**clpS (ATP-dependent Clp protease adapter protein ClpS) in Escherichia coli [P0A8Q6]**

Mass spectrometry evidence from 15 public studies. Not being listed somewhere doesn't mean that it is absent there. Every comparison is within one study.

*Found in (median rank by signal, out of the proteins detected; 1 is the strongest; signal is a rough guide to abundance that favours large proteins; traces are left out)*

  cultured cells (Escherichia coli with Escherichia virus T7) [no. 1300 of 2700 (1 study)]
  biofilm [no. 1500 of 2400 (1 study)]
  cultured cells [no. 1400 of 2200 (9 studies, middle half 1200 to 1600)]

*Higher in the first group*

  Escherichia coli K-12 cells | editing-deficient IleRS vs wild-type IleRS, both with clpB deletion and valine added | 2.2× (n=4)
  Escherichia coli K-12 cells | valine added vs no addition, editing-deficient IleRS with clpB deletion | 2.1× (n=4)
  Escherichia coli K-12 cells | norvaline added vs no addition, editing-deficient IleRS with clpB deletion | 1.6× (n=4)
  Escherichia coli K-12 cells | valine added vs no addition, editing-deficient IleRS | 2.2× (n=4)
  Escherichia coli K-12 cells | norvaline added vs no addition, editing-deficient IleRS | 2× (n=4)
  Escherichia coli cells grown in M9 minimal medium | glucose plus casamino acids vs glucose only, strain LY177 | 2× (n=3)

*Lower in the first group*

  Escherichia coli BLR(DE3) cells grown in Luria Bertani broth | stationary phase (22 h) vs exponential phase (3 h) | 7× (n=5)
  Escherichia coli BW25113 cells grown in Mueller Hinton broth, stationary phase | tolC ybjP double deletion vs wild type, stationary phase | 8.7× (n=3)

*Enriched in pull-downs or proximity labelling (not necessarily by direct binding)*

  pull-downs from Escherichia coli MG1655 lysate with immobilized DXPS-ABP 1 adducts | DXPS-ABP 1 adduct pull-down vs biotin control | 5.7× (n=3, technical repeats)